Homo sapiens HHIPL1 HHIP-like protein 1

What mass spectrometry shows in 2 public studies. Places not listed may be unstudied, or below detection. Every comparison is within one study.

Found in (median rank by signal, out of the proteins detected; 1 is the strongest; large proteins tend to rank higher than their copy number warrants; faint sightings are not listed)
- inner annulus fibrosus [no. 210 of 970 (1 study)]
- NP/inner annulus fibrosus [no. 240 of 990 (1 study)]
- nucleus pulposus [no. 260 of 830 (1 study)]
- outer annulus fibrosus [no. 420 of 1500 (1 study)]
- ARPE-19 cells [no. 4100 of 8300 (1 study)]